# Rattus norvegicus Bpifa1, BPI fold-containing family A member 1

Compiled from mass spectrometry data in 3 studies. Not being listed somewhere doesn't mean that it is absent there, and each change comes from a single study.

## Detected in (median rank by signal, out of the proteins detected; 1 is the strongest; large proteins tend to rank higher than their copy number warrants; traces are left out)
* bronchoalveolar lavage fluid  no. 3 of 470 (1 study)
* cochlea  no. 72 of 2000 (1 study)
* saliva  no. 120 of 360 (1 study)